# Hex2Cer 42:2;O2

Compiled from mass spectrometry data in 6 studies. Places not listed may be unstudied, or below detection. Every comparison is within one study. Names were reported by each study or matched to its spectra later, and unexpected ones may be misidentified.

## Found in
* A375 cells (Homo sapiens)  1 study
* frontal cortex (Homo sapiens)  1 study
* kidney (Mus musculus)  1 study
* liver (Mus musculus)  1 study
* hippocampus (Rattus norvegicus)  1 study

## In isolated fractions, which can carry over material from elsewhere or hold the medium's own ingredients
* frontal cortex, extracellular vesicles (Homo sapiens)  1 study
* SK-MEL-28 cells, extracellular vesicles (Homo sapiens)  1 study

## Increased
* human A375 melanoma cells | vemurafenib-resistant vs parental | 5.2x (n=4)

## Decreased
* human A375 melanoma cells | ranolazine vs no ranolazine, in vemurafenib-resistant cells | 9.4x (n=4)